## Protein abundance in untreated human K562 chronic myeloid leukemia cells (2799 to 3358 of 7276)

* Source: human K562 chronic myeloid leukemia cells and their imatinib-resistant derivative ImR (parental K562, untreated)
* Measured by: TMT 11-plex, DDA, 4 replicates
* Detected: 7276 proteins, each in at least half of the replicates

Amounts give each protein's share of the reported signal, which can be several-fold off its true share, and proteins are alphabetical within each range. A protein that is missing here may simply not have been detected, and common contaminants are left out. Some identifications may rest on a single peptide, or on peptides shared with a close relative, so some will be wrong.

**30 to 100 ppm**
* ABCA3 – Phospholipid-transporting ATPase ABCA3
* ABCB6 – ATP-binding cassette sub-family B member 6
* ABCC1 – Multidrug resistance-associated protein 1
* ACAP2 – Arf-GAP with coiled-coil, ANK repeat and PH domain-containing protein 2
* ACBD6 – Acyl-CoA-binding domain-containing protein 6
* ACP2 – Lysosomal acid phosphatase
* ADD3 – Gamma-adducin
* AGAP3 – Arf-GAP with GTPase, ANK repeat and PH domain-containing protein 3
* AGPAT3 – 1-acyl-sn-glycerol-3-phosphate acyltransferase gamma
* AGRN – Agrin
* AKAP9 – A-kinase anchor protein 9
* ALDH1L2 – Mitochondrial 10-formyltetrahydrofolate dehydrogenase
* ALDH5A1 – Succinate-semialdehyde dehydrogenase, mitochondrial
* ALG1 – Chitobiosyldiphosphodolichol beta-mannosyltransferase
* ANAPC7 – Anaphase-promoting complex subunit 7
* ANKRD17 – Ankyrin repeat domain-containing protein 17
* AP1G2 – AP-1 complex subunit gamma-like 2
* AP2S1 – AP-2 complex subunit sigma
* ARF6 – ADP-ribosylation factor 6
* ARFGEF1 – Brefeldin A-inhibited guanine nucleotide-exchange protein 1
* ARFRP1 – ADP-ribosylation factor-related protein 1
* ARHGAP25 – Rho GTPase-activating protein 25
* ARHGAP6 – Rho GTPase-activating protein 6
* ARHGEF7 – Rho guanine nucleotide exchange factor 7
* ARID4B – AT-rich interactive domain-containing protein 4B
* ARIH1 – E3 ubiquitin-protein ligase ARIH1
* ARL1 – ADP-ribosylation factor-like protein 1
* ARMC1 – Armadillo repeat-containing protein 1
* ASCC1 – Activating signal cointegrator 1 complex subunit 1
* ASPH – Aspartyl/asparaginyl beta-hydroxylase
* ASPSCR1 – Tether containing UBX domain for GLUT4
* ATAD3B – ATPase family AAA domain-containing protein 3B
* ATG7 – Ubiquitin-like modifier-activating enzyme ATG7
* ATG9A – Autophagy-related protein 9A
* ATOX1 – Copper transport protein ATOX1
* ATP13A1 – Endoplasmic reticulum transmembrane helix translocase
* ATP2B4 – Plasma membrane calcium-transporting ATPase 4
* ATP5PO – ATP synthase peripheral stalk subunit OSCP, mitochondrial
* ATRX – Transcriptional regulator ATRX
* AVL9 – Late secretory pathway protein AVL9 homolog
* BAG2 – BAG family molecular chaperone regulator 2
* BAZ2A – Bromodomain adjacent to zinc finger domain protein 2A
* BECN1 – Beclin-1
* BOD1L1 – Biorientation of chromosomes in cell division protein 1-like 1
* BRAT1 – Integrator complex assembly factor BRAT1
* BRD2 – Bromodomain-containing protein 2
* BROX – BRO1 domain-containing protein BROX
* C5orf22 – UPF0489 protein C5orf22
* CAAP1 – Caspase activity and apoptosis inhibitor 1
* CACTIN – Splicing factor Cactin
* CAMK2G – Calcium/calmodulin-dependent protein kinase type II subunit gamma
* CANT1 – Soluble calcium-activated nucleotidase 1
* CASK – Peripheral plasma membrane protein CASK
* CBFA2T3 – Protein CBFA2T3
* CBLL1 – E3 ubiquitin-protein ligase Hakai
* CCDC117 – Coiled-coil domain-containing protein 117
* CCDC25 – Coiled-coil domain-containing protein 25
* CCDC9 – Coiled-coil domain-containing protein 9
* CCNB2 – G2/mitotic-specific cyclin-B2
* CCNH – Cyclin-H
* CD99 – CD99 antigen
* CDC40 – Pre-mRNA-processing factor 17
* CDC42BPB – Serine/threonine-protein kinase MRCK beta
* CDK12 – Cyclin-dependent kinase 12
* CDK5 – Cyclin-dependent kinase 5
* CDK5RAP2 – CDK5 regulatory subunit-associated protein 2
* CDKN2AIP – CDKN2A-interacting protein
* CELF2 – CUGBP Elav-like family member 2
* CEPT1 – Choline/ethanolaminephosphotransferase 1
* CERT1 – Ceramide transfer protein
* CFDP1 – Craniofacial development protein 1
* CHAMP1 – Chromosome alignment-maintaining phosphoprotein 1
* CHD8 – Chromodomain-helicase-DNA-binding protein 8
* CHEK1 – Serine/threonine-protein kinase Chk1
* CHPF2 – Chondroitin sulfate glucuronyltransferase
* CHTF18 – Chromosome transmission fidelity protein 18 homolog
* CHURC1 – Protein Churchill
* CIP2A – Protein CIP2A
* CISD2 – CDGSH iron-sulfur domain-containing protein 2
* CLASRP – CLK4-associating serine/arginine rich protein
* CLEC3B – Tetranectin
* CLTCL1 – Clathrin heavy chain 2
* CMTM6 – CKLF-like MARVEL transmembrane domain-containing protein 6
* CNOT10 – CCR4-NOT transcription complex subunit 10
* COG4 – Conserved oligomeric Golgi complex subunit 4
* COMP – Cartilage oligomeric matrix protein
* COPS3 – COP9 signalosome complex subunit 3
* COX6B1 – Cytochrome c oxidase subunit 6B1
* COX7B – Cytochrome c oxidase subunit 7B, mitochondrial
* CRTAP – Cartilage-associated protein
* CSTF2T – Cleavage stimulation factor subunit 2 tau variant
* CT47A1 – Cancer/testis antigen 47A
* CTCFL – Transcriptional repressor CTCFL
* CTDSPL2 – CTD small phosphatase-like protein 2
* CTNNA1 – Catenin alpha-1
* CTPS2 – CTP synthase 2
* CWF19L1 – CWF19-like protein 1
* CYBC1 – Cytochrome b-245 chaperone 1
* CYP27A1 – Sterol 26-hydroxylase, mitochondrial
* DBR1 – Lariat debranching enzyme
* DCAF16 – DDB1- and CUL4-associated factor 16
* DCPS – m7GpppX diphosphatase
* DDX51 – ATP-dependent RNA helicase DDX51
* DDX52 – Probable ATP-dependent RNA helicase DDX52
* DHX8 – ATP-dependent RNA helicase DHX8
* DIMT1 – Dimethyladenosine transferase
* DLGAP5 – Disks large-associated protein 5
* DNAAF10 – Dynein axonemal assembly factor 10
* DNAAF5 – Dynein axonemal assembly factor 5
* DNAJB4 – DnaJ homolog subfamily B member 4
* DNAJC1 – DnaJ homolog subfamily C member 1
* DNAJC10 – DnaJ homolog subfamily C member 10
* DNAJC21 – DnaJ homolog subfamily C member 21
* DPAGT1 – UDP-N-acetylglucosamine--dolichyl-phosphate N-acetylglucosaminephosphotransferase
* DPM3 – Dolichol-phosphate mannosyltransferase subunit 3
* DPP7 – Dipeptidyl peptidase 2
* DRAP1 – Dr1-associated corepressor
* DUS2 – tRNA-dihydrouridine(20) synthase [NAD(P)+]-like
* DVL2 – Segment polarity protein dishevelled homolog DVL-2
* DYRK1A – Dual specificity tyrosine-phosphorylation-regulated kinase 1A
* EBP – 3-beta-hydroxysteroid-Delta(8),Delta(7)-isomerase
* ECD – Protein ecdysoneless homolog
* ECI1 – Enoyl-CoA delta isomerase 1, mitochondrial
* EHBP1L1 – EH domain-binding protein 1-like protein 1
* EHD2 – EH domain-containing protein 2
* EHMT2 – Histone-lysine N-methyltransferase EHMT2
* EI24 – Etoposide-induced protein 2.4 homolog
* EIF1AD – Probable RNA-binding protein EIF1AD
* EIF2AK2 – Interferon-induced, double-stranded RNA-activated protein kinase
* EIF4G3 – Eukaryotic translation initiation factor 4 gamma 3
* EIPR1 – EARP and GARP complex-interacting protein 1
* ELMO2 – Engulfment and cell motility protein 2
* ELOA – Elongin-A
* ELP4 – Elongator complex protein 4
* EMC10 – ER membrane protein complex subunit 10
* EMC3 – ER membrane protein complex subunit 3
* EML2 – Echinoderm microtubule-associated protein-like 2
* ENDOG – Endonuclease G, mitochondrial
* ENOPH1 – Enolase-phosphatase E1
* ERMP1 – Endoplasmic reticulum metallopeptidase 1
* EYA3 – Protein phosphatase EYA3
* EZH2 – Histone-lysine N-methyltransferase EZH2
* FABP1 – Fatty acid-binding protein, liver
* FAM120B – Constitutive coactivator of peroxisome proliferator-activated receptor gamma
* FAM98A – Protein FAM98A
* FASTKD2 – FAST kinase domain-containing protein 2, mitochondrial
* FDPS – Farnesyl pyrophosphate synthase
* FHL2 – Four and a half LIM domains protein 2
* FN3KRP – Ketosamine-3-kinase
* FUCA2 – Plasma alpha-L-fucosidase
* GAGE13 – G antigen 13
* GALNT1 – Polypeptide N-acetylgalactosaminyltransferase 1
* GAR1 – H/ACA ribonucleoprotein complex subunit 1
* GBF1 – Golgi-specific brefeldin A-resistance guanine nucleotide exchange factor 1
* GCDH – Glutaryl-CoA dehydrogenase, mitochondrial
* GGA2 – ADP-ribosylation factor-binding protein GGA2
* GMDS – GDP-mannose 4,6 dehydratase
* GMPPA – Mannose-1-phosphate guanylyltransferase regulatory subunit alpha
* GNPAT – Dihydroxyacetone phosphate acyltransferase
* GOLT1B – Vesicle transport protein GOT1B
* GPAA1 – GPI-anchor transamidase component GPAA1
* GPAT4 – Glycerol-3-phosphate acyltransferase 4
* GPN1 – GPN-loop GTPase 1
* GRN – Progranulin
* GSE1 – Genetic suppressor element 1
* GTF2E2 – Transcription initiation factor IIE subunit beta
* GTF2H2 – General transcription factor IIH subunit 2
* GTF2H4 – General transcription factor IIH subunit 4
* GTF3C3 – General transcription factor 3C polypeptide 3
* GTF3C4 – General transcription factor 3C polypeptide 4
* GTPBP2 – GTP-binding protein 2
* GTSF1 – Gametocyte-specific factor 1
* GYPA – Glycophorin-A
* HACL1 – 2-hydroxyacyl-CoA lyase 1
* HAGH – Hydroxyacylglutathione hydrolase, mitochondrial
* HAX1 – HCLS1-associated protein X-1
* HDHD2 – Haloacid dehalogenase-like hydrolase domain-containing protein 2
* HERC4 – Probable E3 ubiquitin-protein ligase HERC4
* HIBADH – 3-hydroxyisobutyrate dehydrogenase, mitochondrial
* HIP1R – Huntingtin-interacting protein 1-related protein
* HLTF – Helicase-like transcription factor
* HMCN1 – Hemicentin-1
* HMGCL – Hydroxymethylglutaryl-CoA lyase, mitochondrial
* HMMR – Hyaluronan mediated motility receptor
* HNMT – Histamine N-methyltransferase
* HTATIP2 – Protein HTATIP2
* IBA57 – Iron-sulfur cluster assembly factor IBA57, mitochondrial
* ICAM1 – Intercellular adhesion molecule 1
* ICAM5 – Intercellular adhesion molecule 5
* IFT25 – Intraflagellar transport protein 25 homolog
* IFT80 – Intraflagellar transport protein 80 homolog
* ILK – Scaffold protein ILK
* INCENP – Inner centromere protein
* INTS11 – Integrator complex subunit 11
* INTS13 – Integrator complex subunit 13
* INTS9 – Integrator complex subunit 9
* IQSEC1 – IQ motif and SEC7 domain-containing protein 1
* IRF2BPL – Probable E3 ubiquitin-protein ligase IRF2BPL
* ITFG2 – KICSTOR complex protein ITFG2
* ITPA – Inosine triphosphate pyrophosphatase
* JMJD1C – Probable JmjC domain-containing histone demethylation protein 2C
* JMJD6 – Bifunctional arginine demethylase and lysyl-hydroxylase JMJD6
* JPT2 – Jupiter microtubule associated homolog 2
* KDM5C – Lysine-specific demethylase 5C
* KIF14 – Kinesin-like protein KIF14
* KIF21A – Kinesin-like protein KIF21A
* KIF22 – Kinesin-like protein KIF22
* KIF3B – Kinesin-like protein KIF3B
* KLHDC4 – Kelch domain-containing protein 4
* KLHL22 – Kelch-like protein 22
* KMT2A – Histone-lysine N-methyltransferase 2A
* KPNA3 – Importin subunit alpha-4
* KRI1 – Protein KRI1 homolog
* L3HYPDH – Trans-3-hydroxy-L-proline dehydratase
* LAMTOR4 – Ragulator complex protein LAMTOR4
* LANCL1 – Glutathione S-transferase LANCL1
* LDB1 – LIM domain-binding protein 1
* LDLR – Low-density lipoprotein receptor
* LEO1 – RNA polymerase-associated protein LEO1
* LIN28B – Protein lin-28 homolog B
* LIN9 – Protein lin-9 homolog
* LONP2 – Lon protease homolog 2, peroxisomal
* LRWD1 – Leucine-rich repeat and WD repeat-containing protein 1
* LSM14B – Protein LSM14 homolog B
* LSM6 – U6 snRNA-associated Sm-like protein LSm6
* LYN – Tyrosine-protein kinase Lyn
* MAP3K4 – Mitogen-activated protein kinase kinase kinase 4
* MAP3K7 – Mitogen-activated protein kinase kinase kinase 7
* MAPKAPK3 – MAP kinase-activated protein kinase 3
* MAPRE3 – Microtubule-associated protein RP/EB family member 3
* MARCHF5 – E3 ubiquitin-protein ligase MARCHF5
* MBD4 – Methyl-CpG-binding domain protein 4
* MBLAC2 – Acyl-coenzyme A thioesterase MBLAC2
* MCAM – Cell surface glycoprotein MUC18
* MCU – Calcium uniporter protein, mitochondrial
* MEAF6 – Chromatin modification-related protein MEAF6
* MED1 – Mediator of RNA polymerase II transcription subunit 1
* MED16 – Mediator of RNA polymerase II transcription subunit 16
* MED20 – Mediator of RNA polymerase II transcription subunit 20
* MED23 – Mediator of RNA polymerase II transcription subunit 23
* METTL2B – tRNA N(3)-cytidine methyltransferase METTL2B
* MGST2 – Microsomal glutathione S-transferase 2
* MICALL1 – MICAL-like protein 1
* MICU1 – Calcium uptake protein 1, mitochondrial
* MIDEAS – Mitotic deacetylase-associated SANT domain protein
* MIER1 – Mesoderm induction early response protein 1
* MOB3A – MOB kinase activator 3A
* MORF4L1 – Mortality factor 4-like protein 1
* MRPL14 – Large ribosomal subunit protein uL14m
* MRPL22 – Large ribosomal subunit protein uL22m
* MRPS17 – Small ribosomal subunit protein uS17m
* MRPS18A – Large ribosomal subunit protein mL66
* MRPS30 – Large ribosomal subunit protein mL65
* MRPS34 – Small ribosomal subunit protein mS34
* MS4A3 – Membrane-spanning 4-domains subfamily A member 3
* MT-ND4 – NADH-ubiquinone oxidoreductase chain 4
* MTMR14 – Phosphatidylinositol-3,5-bisphosphate 3-phosphatase MTMR14
* MTRES1 – Mitochondrial transcription rescue factor 1
* MTX1 – Metaxin-1
* MVB12A – Multivesicular body subunit 12A
* MYO1C – Unconventional myosin-Ic
* MYO6 – Unconventional myosin-VI
* NAA35 – N-alpha-acetyltransferase 35, NatC auxiliary subunit
* NBAS – NBAS subunit of NRZ tethering complex
* NBEAL2 – Neurobeachin-like protein 2
* NCBP3 – Nuclear cap-binding protein subunit 3
* NCDN – Neurochondrin
* NDC1 – Nucleoporin NDC1
* NDE1 – Nuclear distribution protein nudE homolog 1
* NDUFAF1 – Complex I intermediate-associated protein 30, mitochondrial
* NDUFAF7 – Protein arginine methyltransferase NDUFAF7, mitochondrial
* NDUFB10 – NADH dehydrogenase [ubiquinone] 1 beta subcomplex subunit 10
* NDUFB3 – NADH dehydrogenase [ubiquinone] 1 beta subcomplex subunit 3
* NDUFS4 – NADH dehydrogenase [ubiquinone] iron-sulfur protein 4, mitochondrial
* NDUFS6 – NADH dehydrogenase [ubiquinone] iron-sulfur protein 6, mitochondrial
* NDUFV2 – NADH dehydrogenase [ubiquinone] flavoprotein 2, mitochondrial
* NEDD8 – Ubiquitin-like protein NEDD8
* NELFE – Negative elongation factor E
* NFKB1 – Nuclear factor NF-kappa-B p105 subunit
* NFU1 – NFU1 iron-sulfur cluster scaffold homolog, mitochondrial
* NFX1 – Transcriptional repressor NF-X1
* NFYC – Nuclear transcription factor Y subunit gamma
* NGLY1 – Peptide-N(4)-(N-acetyl-beta-glucosaminyl)asparagine amidase
* NIT2 – Omega-amidase NIT2
* NPC1 – NPC intracellular cholesterol transporter 1
* NPTN – Neuroplastin
* NSUN6 – tRNA (cytosine(72)-C(5))-methyltransferase NSUN6
* NTMT1 – N-terminal Xaa-Pro-Lys N-methyltransferase 1
* NUBP1 – Cytosolic Fe-S cluster assembly factor NUBP1
* NUCB1 – Nucleobindin-1
* NUCB2 – Nucleobindin-2
* NUDCD3 – NudC domain-containing protein 3
* NUDT4 – Diphosphoinositol polyphosphate phosphohydrolase 2
* NVL – Nuclear valosin-containing protein-like
* ORC1 – Origin recognition complex subunit 1
* ORC3 – Origin recognition complex subunit 3
* OS9 – Protein OS-9
* OSBPL3 – Oxysterol-binding protein-related protein 3
* OXSM – 3-oxoacyl-[acyl-carrier-protein] synthase, mitochondrial
* PAF1 – RNA polymerase II-associated factor 1 homolog
* PAGE2B – Putative G antigen family E member 3
* PANK4 – 4'-phosphopantetheine phosphatase
* PAXIP1 – PAX-interacting protein 1
* PBRM1 – Protein polybromo-1
* PBXIP1 – Pre-B-cell leukemia transcription factor-interacting protein 1
* PCBP3 – Poly(rC)-binding protein 3
* PCCA – Propionyl-CoA carboxylase alpha chain, mitochondrial
* PCNT – Pericentrin
* PDCD2L – Programmed cell death protein 2-like
* PDCD5 – Programmed cell death protein 5
* PDCD6 – Programmed cell death protein 6
* PDIA5 – Protein disulfide-isomerase A5
* PDPR – Pyruvate dehydrogenase phosphatase regulatory subunit, mitochondrial
* PDXP – Chronophin
* PEX7 – Peroxisomal targeting signal 2 receptor
* PHF10 – PHD finger protein 10
* PHKB – Phosphorylase b kinase regulatory subunit beta
* PI4K2A – Phosphatidylinositol 4-kinase type 2-alpha
* PIK3CB – Phosphatidylinositol 4,5-bisphosphate 3-kinase catalytic subunit beta isoform
* PIN4 – Peptidyl-prolyl cis-trans isomerase NIMA-interacting 4
* PLCG2 – 1-phosphatidylinositol 4,5-bisphosphate phosphodiesterase gamma-2
* PLXNA1 – Plexin-A1
* PNISR – Arginine/serine-rich protein PNISR
* PNKP – Bifunctional polynucleotide phosphatase/kinase
* POGZ – Pogo transposable element with ZNF domain
* POLD3 – DNA polymerase delta subunit 3
* POLE – DNA polymerase epsilon catalytic subunit A
* POLG – DNA polymerase subunit gamma-1
* POLR1B – DNA-directed RNA polymerase I subunit RPA2
* POLR1E – DNA-directed RNA polymerase I subunit RPA49
* POLR1G – DNA-directed RNA polymerase I subunit RPA34
* POLR2G – DNA-directed RNA polymerase II subunit RPB7
* PPM1A – Protein phosphatase 1A
* PPM1B – Protein phosphatase 1B
* PPP1R18 – Phostensin
* PRIM2 – DNA primase large subunit
* PRKAG1 – 5'-AMP-activated protein kinase subunit gamma-1
* PRMT7 – Protein arginine N-methyltransferase 7
* PTER – N-acetyltaurine hydrolase
* PTGS1 – Prostaglandin G/H synthase 1
* PTRH2 – Peptidyl-tRNA hydrolase 2, mitochondrial
* PYGL – Glycogen phosphorylase, liver form
* QDPR – Dihydropteridine reductase
* RAB18 – Ras-related protein Rab-18
* RAB32 – Ras-related protein Rab-32
* RAB6A – Ras-related protein Rab-6A
* RABEP2 – Rab GTPase-binding effector protein 2
* RAP2C – Ras-related protein Rap-2c
* RASA1 – Ras GTPase-activating protein 1
* RASSF5 – Ras association domain-containing protein 5
* RCC1L – RCC1-like G exchanging factor-like protein
* RCOR3 – REST corepressor 3
* RDH11 – Retinol dehydrogenase 11
* REEP6 – Receptor expression-enhancing protein 6
* RETREG3 – Reticulophagy regulator 3
* RFC1 – Replication factor C subunit 1
* RFESD – Rieske domain-containing protein
* RLIG1 – RNA ligase 1
* RMC1 – Regulator of MON1-CCZ1 complex
* RNASEL – 2-5A-dependent ribonuclease
* RNF14 – E3 ubiquitin-protein ligase RNF14
* RPL38 – Large ribosomal subunit protein eL38
* RPLP1 – Large ribosomal subunit protein P1
* RRP8 – Ribosomal RNA-processing protein 8
* RSF1 – Remodeling and spacing factor 1
* RUNX1 – Runt-related transcription factor 1
* RYBP – RING1 and YY1-binding protein
* SAAL1 – Protein SAAL1
* SAMD1 – Sterile alpha motif domain-containing protein 1
* SAP30 – Histone deacetylase complex subunit SAP30
* SATB2 – DNA-binding protein SATB2
* SCN1B – Sodium channel regulatory subunit beta-1
* SDHC – Succinate dehydrogenase cytochrome b560 subunit, mitochondrial
* SDSL – Serine dehydratase-like
* SEC23IP – SEC23-interacting protein
* SEC24B – Protein transport protein Sec24B
* SEPTIN5 – Septin-5
* SERINC1 – Serine incorporator 1
* SF3B4 – Splicing factor 3B subunit 4
* SHPK – Sedoheptulokinase
* SLAIN2 – SLAIN motif-containing protein 2
* SLC20A1 – Sodium-dependent phosphate transporter 1
* SLC25A4 – ADP/ATP translocase 1
* SLC5A6 – Sodium-dependent multivitamin transporter
* SLU7 – Pre-mRNA-splicing factor SLU7
* SMARCA2 – SWI/SNF-related matrix-associated actin-dependent regulator of chromatin subfamily A member 2
* SMARCAD1 – SWI/SNF-related matrix-associated actin-dependent regulator of chromatin subfamily A containing DEAD/H box 1
* SMARCD1 – SWI/SNF-related matrix-associated actin-dependent regulator of chromatin subfamily D member 1
* SMG1 – Serine/threonine-protein kinase SMG1
* SMG5 – Nonsense-mediated mRNA decay factor SMG5
* SMPD4 – Sphingomyelin phosphodiesterase 4
* SNAPC3 – snRNA-activating protein complex subunit 3
* SNUPN – Snurportin-1
* SNX27 – Sorting nexin-27
* SPART – Spartin
* STRIP2 – Striatin-interacting protein 2
* STXBP1 – Syntaxin-binding protein 1
* SUMF2 – Inactive C-alpha-formylglycine-generating enzyme 2
* SUN1 – SUN domain-containing protein 1
* SYVN1 – E3 ubiquitin-protein ligase synoviolin
* TADA3 – Transcriptional adapter 3
* TARBP1 – tRNA (guanosine(18)-2'-O)-methyltransferase TARBP1
* TDP2 – Tyrosyl-DNA phosphodiesterase 2
* TDRD7 – Tudor domain-containing protein 7
* TDRKH – Tudor and KH domain-containing protein
* TELO2 – Telomere length regulation protein TEL2 homolog
* TFB2M – Dimethyladenosine transferase 2, mitochondrial
* TFIP11 – Tuftelin-interacting protein 11
* TGOLN2 – Trans-Golgi network integral membrane protein 2
* TIMELESS – Protein timeless homolog
* TLK2 – Serine/threonine-protein kinase tousled-like 2
* TMA7 – Translation machinery-associated protein 7
* TMED8 – Protein TMED8
* TMEM123 – Porimin
* TMEM209 – Transmembrane protein 209
* TMEM245 – Transmembrane protein 245
* TMEM263 – Transmembrane protein 263
* TMUB1 – Transmembrane and ubiquitin-like domain-containing protein 1
* TNFAIP2 – Tumor necrosis factor alpha-induced protein 2
* TOR1B – Torsin-1B
* TPBG – Trophoblast glycoprotein
* TPST2 – Protein-tyrosine sulfotransferase 2
* TRAM1 – Translocating chain-associated membrane protein 1
* TRAPPC11 – Trafficking protein particle complex subunit 11
* TRAPPC4 – Trafficking protein particle complex subunit 4
* TRIM24 – Transcription intermediary factor 1-alpha
* TRIM27 – Zinc finger protein RFP
* TRIM56 – E3 ubiquitin-protein ligase TRIM56
* TRIM65 – E3 ubiquitin-protein ligase TRIM65
* TRMT6 – tRNA (adenine(58)-N(1))-methyltransferase non-catalytic subunit TRM6
* TRMT61A – tRNA (adenine(58)-N(1))-methyltransferase catalytic subunit TRMT61A
* TRNT1 – CCA tRNA nucleotidyltransferase 1, mitochondrial
* TSR2 – Pre-rRNA-processing protein TSR2 homolog
* TUBA3C – Tubulin alpha-3C chain
* TYW3 – tRNA wybutosine-synthesizing protein 3 homolog
* UBE2S – Ubiquitin-conjugating enzyme E2 S
* UBE2V2 – Ubiquitin-conjugating enzyme E2 variant 2
* UBE2Z – Ubiquitin-conjugating enzyme E2 Z
* UFM1 – Ubiquitin-fold modifier 1
* UPF3B – Regulator of nonsense transcripts 3B
* UQCRH – Cytochrome b-c1 complex subunit 6, mitochondrial
* UTP25 – U3 small nucleolar RNA-associated protein 25 homolog
* VPS26B – Vacuolar protein sorting-associated protein 26B
* VPS36 – Vacuolar protein-sorting-associated protein 36
* VRK3 – Serine/threonine-protein kinase VRK3
* VWA5A – von Willebrand factor A domain-containing protein 5A
* WAS – Actin nucleation-promoting factor WAS
* WASH3P – Putative WAS protein family homolog 3
* WASHC4 – WASH complex subunit 4
* WDR55 – WD repeat-containing protein 55
* WDR89 – WD repeat-containing protein 89
* WTAP – Pre-mRNA-splicing regulator WTAP
* XRCC4 – DNA repair protein XRCC4
* YARS2 – Tyrosine--tRNA ligase, mitochondrial
* YLPM1 – YLP motif-containing protein 1
* ZC3H7A – Zinc finger CCCH domain-containing protein 7A
* ZC3H7B – Zinc finger CCCH domain-containing protein 7B
* ZC3HC1 – Zinc finger C3HC-type protein 1
* ZFC3H1 – Zinc finger C3H1 domain-containing protein
* ZFYVE26 – Zinc finger FYVE domain-containing protein 26
* ZNF512B – Zinc finger protein 512B
* ZWILCH – Protein zwilch homolog
* ZZEF1 – Zinc finger ZZ-type and EF-hand domain-containing protein 1

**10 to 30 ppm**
* ACADS – Short-chain specific acyl-CoA dehydrogenase, mitochondrial
* AFG1L – AFG1-like ATPase
* AKT2 – RAC-beta serine/threonine-protein kinase
* ANKRD27 – Ankyrin repeat domain-containing protein 27
* ARIH2 – E3 ubiquitin-protein ligase ARIH2
* ARPC1A – Actin-related protein 2/3 complex subunit 1A
* ATP5MK – ATP synthase F(0) complex subunit k, mitochondrial
* AZI2 – 5-azacytidine-induced protein 2
* CARD9 – Caspase recruitment domain-containing protein 9
* CASC3 – Protein CASC3
* CCNA2 – Cyclin-A2
* CDKL5 – Cyclin-dependent kinase-like 5
* CFB – Complement factor B
* CHP1 – Calcineurin B homologous protein 1
* CLCN7 – H(+)/Cl(-) exchange transporter 7
* CLTB – Clathrin light chain B
* CYB561A3 – Lysosomal membrane ascorbate-dependent ferrireductase CYB561A3
* DERL1 – Derlin-1
* DHRS4 – Dehydrogenase/reductase SDR family member 4
* DMXL1 – DmX-like protein 1
* DUSP12 – Dual specificity protein phosphatase 12
* EPG5 – Ectopic P granules protein 5 homolog
* ERBIN – Erbin
* ERMAP – Erythroid membrane-associated protein
* FBXO7 – F-box only protein 7
* GIT2 – ARF GTPase-activating protein GIT2
* GK – Glycerol kinase
* GPALPP1 – GPALPP motifs-containing protein 1
* GYPC – Glycophorin-C
* HEATR3 – HEAT repeat-containing protein 3
* HMCES – Abasic site processing protein HMCES
* HMGA2 – High mobility group protein HMGI-C
* HOOK3 – Protein Hook homolog 3
* HSF1 – Heat shock factor protein 1
* ICAM2 – Intercellular adhesion molecule 2
* IKZF1 – DNA-binding protein Ikaros
* KIFBP – KIF-binding protein
* KPNA1 – Importin subunit alpha-5
* LIN28A – Protein lin-28 homolog A
* LUM – Lumican
* LYPLAL1 – Lysophospholipase-like protein 1
* MAP2K5 – Dual specificity mitogen-activated protein kinase kinase 5
* MBD1 – Methyl-CpG-binding domain protein 1
* MED14 – Mediator of RNA polymerase II transcription subunit 14
* MLF2 – Myeloid leukemia factor 2
* MRPL49 – Large ribosomal subunit protein mL49
* MRPL58 – Large ribosomal subunit protein mL62
* MRPS25 – Small ribosomal subunit protein mS25
* NABP2 – SOSS complex subunit B1
* NAPRT – Nicotinate phosphoribosyltransferase
* NUDT9 – ADP-ribose pyrophosphatase, mitochondrial
* OCRL – Inositol polyphosphate 5-phosphatase OCRL
* OSTC – Oligosaccharyltransferase complex subunit OSTC
* PDE5A – cGMP-specific 3',5'-cyclic phosphodiesterase
* PGP – Glycerol-3-phosphate phosphatase
* PHC2 – Polyhomeotic-like protein 2
* PLEKHA5 – Pleckstrin homology domain-containing family A member 5
* POLD2 – DNA polymerase delta subunit 2
* POU2F1 – POU domain, class 2, transcription factor 1
* PPP3CA – Protein phosphatase 3 catalytic subunit alpha
* PPP4R2 – Serine/threonine-protein phosphatase 4 regulatory subunit 2
* PPP4R3B – Serine/threonine-protein phosphatase 4 regulatory subunit 3B
* PRCP – Lysosomal Pro-X carboxypeptidase
* PSEN1 – Presenilin-1
* PTK2 – Focal adhesion kinase 1
* RBMX2 – RNA-binding motif protein, X-linked 2
* RBPJ – Recombining binding protein suppressor of hairless
* RDH14 – Retinol dehydrogenase 14
* RGN – Regucalcin
* RING1 – E3 ubiquitin-protein ligase RING1
* RNF113A – E3 ubiquitin-protein ligase RNF113A
* RPRD1B – Regulation of nuclear pre-mRNA domain-containing protein 1B
* SETDB1 – Histone-lysine N-methyltransferase SETDB1
* SHMT1 – Serine hydroxymethyltransferase, cytosolic
* SLC12A2 – Solute carrier family 12 member 2
* SLC19A1 – Reduced folate transporter
* SLC25A17 – Peroxisomal membrane protein PMP34
* SNCA – Alpha-synuclein
* SPOUT1 – 28S rRNA (uridine-N(3))-methyltransferase
* SRPK2 – SRSF protein kinase 2
* STAU2 – Double-stranded RNA-binding protein Staufen homolog 2
* STEAP3 – Metalloreductase STEAP3
* STK3 – Serine/threonine-protein kinase 3
* SYNJ2BP – Synaptojanin-2-binding protein
* TACC1 – Transforming acidic coiled-coil-containing protein 1
* TAF6L – TAF6-like RNA polymerase II p300/CBP-associated factor-associated factor 65 kDa subunit 6L
* TAMM41 – Phosphatidate cytidylyltransferase, mitochondrial
* TBC1D23 – TBC1 domain family member 23
* TIMP3 – Metalloproteinase inhibitor 3
* TMEM179B – Transmembrane protein 179B
* TRIM58 – E3 ubiquitin-protein ligase TRIM58
* TWF1 – Twinfilin-1
* USP19 – Ubiquitin carboxyl-terminal hydrolase 19
* UTP6 – U3 small nucleolar RNA-associated protein 6 homolog
* VPS45 – Vacuolar protein sorting-associated protein 45
* YWHAH – 14-3-3 protein eta
* ZNF787 – Zinc finger protein 787